# Oryctolagus cuniculus G1U7S9, High mobility group nucleosome binding domain 1

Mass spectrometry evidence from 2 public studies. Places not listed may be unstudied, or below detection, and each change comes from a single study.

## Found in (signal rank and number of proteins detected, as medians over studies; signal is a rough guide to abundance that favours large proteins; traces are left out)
- liver: #680 of 1100 (1 study)
- liver (Oryctolagus cuniculus with Rabbit haemorrhagic disease virus): #770 of 1200 (1 study)
- heart left ventricle: #1800 of 4300 (1 study)